**CEBPZ, CBF domain-containing protein in Gallus gallus [A0A1D5PEJ1]**

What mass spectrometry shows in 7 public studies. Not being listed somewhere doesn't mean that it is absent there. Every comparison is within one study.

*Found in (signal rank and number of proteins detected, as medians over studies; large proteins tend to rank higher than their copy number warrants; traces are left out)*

  DT40 cells  rank 790 of 5100 (2 studies, 700 to 880)
  bursa of Fabricius (Gallus gallus with Reticuloendotheliosis virus)  rank 1200 of 5600 (1 study)
  midbrain  rank 1800 of 5800 (1 study)
  chondrogenic micromass culture  rank 1900 of 5900 (1 study)
  liver  rank 2900 of 5300 (1 study)

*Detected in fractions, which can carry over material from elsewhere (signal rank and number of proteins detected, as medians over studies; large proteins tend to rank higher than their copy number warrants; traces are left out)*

  DT40 cells, chromatin  rank 530 of 4200 (1 study)

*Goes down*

  day 15 vs day 1 of chondrogenic culture [chondrogenic micromass cultures from chicken embryonic limb bud chondroprogenitor cells]: 2.4-fold (n=3)
  day 6 vs day 1 of chondrogenic culture [chondrogenic micromass cultures from chicken embryonic limb bud chondroprogenitor cells]: 2.2-fold (n=3)

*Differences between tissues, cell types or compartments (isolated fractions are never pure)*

  migrasomes (collagen) vs cell body [Gallus gallus embryo cells]: 5.4-fold lower (n=3)
  migrasomes (trypsin) vs cell body [Gallus gallus embryo cells]: 4.1-fold lower (n=2)